**GCN1, GCN1 activator of EIF2AK4 in Gallus gallus**

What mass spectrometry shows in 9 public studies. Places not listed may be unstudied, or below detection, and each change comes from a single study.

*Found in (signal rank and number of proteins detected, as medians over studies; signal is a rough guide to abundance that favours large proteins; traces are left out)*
DT40 cells  #180 of 5100 (2 studies, 120 to 240)
bursa of Fabricius (Gallus gallus with Reticuloendotheliosis virus)  #390 of 5600 (1 study)
embryonic fibroblasts  #250 of 2300 (1 study)
midbrain  #780 of 5800 (1 study)
chondrogenic micromass culture  #880 of 5900 (1 study)
breast muscle  #410 of 1300 (1 study)
liver  #1600 of 5300 (1 study)
brain  #1900 of 6300 (1 study)

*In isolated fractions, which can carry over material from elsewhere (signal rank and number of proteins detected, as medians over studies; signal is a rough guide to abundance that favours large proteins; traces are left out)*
DT40 cells, chromatin  #710 of 4200 (1 study)